# Wipf3, WAS/WASL-interacting protein family member 3 in Rattus norvegicus

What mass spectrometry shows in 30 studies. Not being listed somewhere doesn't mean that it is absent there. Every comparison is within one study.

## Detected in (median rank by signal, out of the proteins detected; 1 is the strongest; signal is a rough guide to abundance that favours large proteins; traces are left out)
- hippocampus — rank 940 of 4400 (9 studies, middle half 820 to 1600)
- lateral septum — rank 1000 of 3800 (1 study)
- trigeminal ganglion — rank 1600 of 4800 (1 study)
- Sertoli cells — rank 1600 of 4400 (1 study)
- heart — rank 1700 of 4400 (5 studies, 790 to 3200)
- submandibular gland — rank 1700 of 4700 (1 study)
- medial prefrontal cortex — rank 1800 of 4500 (1 study)
- cardiomyocytes — rank 2100 of 5500 (1 study)
- nucleus accumbens — rank 2400 of 5900 (2 studies, 2100 to 2600)
- right atrium — rank 2600 of 5700 (1 study)
- brain — rank 1900 of 2800 (3 studies, 1800 to 2500)
- left ventricle — rank 2700 of 5400 (1 study)
- right ventricle — rank 2700 of 5300 (1 study)
- medial amygdala — rank 2600 of 4500 (1 study)
- left atrium — rank 2900 of 5600 (1 study)
- frontal cortex — rank 3200 of 5800 (2 studies, 3000 to 3300)
- heart left ventricle — rank 2600 of 3900 (1 study)
- spermatocytes — rank 3000 of 4300 (1 study)
- testis — rank 3700 of 5600 (1 study)

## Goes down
- 4 h after 13.5 min ischemia-reperfusion vs early time point, without preconditioning — left ventricular myocardium of adult male Sprague-Dawley rats — 1.4-fold (n=8)
- NHE6 knockout vs wild type — hippocampus of 8.5-month-old male rats — 1.7-fold (n=7)